**Pseudomonas putida pdxH Pyridoxine/pyridoxamine 5'-phosphate oxidase**

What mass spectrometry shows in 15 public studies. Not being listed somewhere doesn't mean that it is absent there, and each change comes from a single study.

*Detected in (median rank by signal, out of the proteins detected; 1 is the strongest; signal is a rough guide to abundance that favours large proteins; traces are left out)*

• cultured cells | rank 760 of 2000 (15 studies, middle half 650 to 910)

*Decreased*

• engineered Pseudomonas putida KT2440 strain 2162 cells; gacA deletion vs parent strain: 1.8× (n=4)
• Pseudomonas putida KT2440 cells; 50 uM PQQ vs DMSO, start-phase culture: 2× (n=4)
• genome-reduced Pseudomonas putida KT2440 SEM1.4 cells grown on acetate minimal medium; gacA E197K and fabB L77P double mutant vs parental strain, both grown in 100 mM acetate: 4.8× (n=4)